# rpsG, Small ribosomal subunit protein uS7, Bacteroides thetaiotaomicron

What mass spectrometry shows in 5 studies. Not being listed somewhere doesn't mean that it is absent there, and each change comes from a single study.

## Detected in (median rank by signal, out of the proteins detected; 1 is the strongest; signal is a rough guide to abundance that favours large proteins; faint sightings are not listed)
- cultured cells; no. 100 of 1900 (4 studies, 60 to 200)
- cultured cells (Bacteroides thetaiotaomicron with Agathobacter rectalis); no. 110 of 2000 (1 study)

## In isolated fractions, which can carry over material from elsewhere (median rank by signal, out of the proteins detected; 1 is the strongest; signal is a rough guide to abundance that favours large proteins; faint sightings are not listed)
- cultured cells, membranes; no. 52 of 3200 (1 study)